== Bacillus subtilis tagF, Teichoic acid poly(glycerol phosphate) polymerase ==

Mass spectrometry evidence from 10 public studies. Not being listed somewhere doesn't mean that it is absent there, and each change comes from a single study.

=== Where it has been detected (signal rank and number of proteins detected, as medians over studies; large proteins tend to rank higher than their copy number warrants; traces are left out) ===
* cultured cells: rank 440 of 1700 (7 studies, 310 to 670)
* pellicle biofilm: rank 570 of 2500 (1 study)
* spores: rank 450 of 1500 (2 studies, 290 to 610)

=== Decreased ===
* 3% ethanol (60 min) vs untreated, in Bacillus subtilis PY79 wild-type cells: 1.7x (n=3)
* 3% ethanol (60 min) vs untreated, in stressosome deletion strain, in Bacillus subtilis PY79 cells with clean deletion of rsbRA-rsbS and all other stressosome components: 1.9x (n=3)
* 3% ethanol (60 min) vs untreated, in rsbRA/rsbS stop-codon strain, in Bacillus subtilis PY79 cells with stop codons in rsbRA and rsbS and deletion of other stressosome components: 1.9x (n=3)
* transition phase vs late exponential phase, wild type, in Bacillus subtilis 168 cells grown in LB: 1.7x (n=4)
* transition phase vs late exponential phase, ymcA deletion, in Bacillus subtilis 168 cells grown in LB: 1.9x (n=4)
* transition phase vs late exponential phase, (p)ppGpp0 mutant, in Bacillus subtilis 168 cells grown in LB: 1.8x (n=4)
* 20 h vs 8 h of biofilm growth, in pellicle biofilm of Bacillus subtilis NCIB 3610: 2x (n=3)
* 32 h vs 8 h of biofilm growth, in pellicle biofilm of Bacillus subtilis NCIB 3610: 2x (n=3)